Title: Heptanoylglycine

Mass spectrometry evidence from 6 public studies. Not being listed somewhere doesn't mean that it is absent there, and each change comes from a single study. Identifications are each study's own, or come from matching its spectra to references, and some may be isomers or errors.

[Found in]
blood serum (Mus musculus)	3 studies
red blood cells (Homo sapiens)	1 study
red blood cells (Homo sapiens with Babesia divergens)	1 study
blood plasma (Mus musculus)	1 study
feces (Mus musculus)	1 study

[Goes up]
high-cellulose purified diet with 8% inulin vs low-fiber purified diet, both with anti-PD-1 — feces of female C57BL/6J mice bearing subcutaneous tumors — 4.3-fold (n=6)

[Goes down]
antibiotic cocktail vs normal drinking water, both exposed to air — serum of adult male C57BL/6J mice — 2.2-fold (n=7)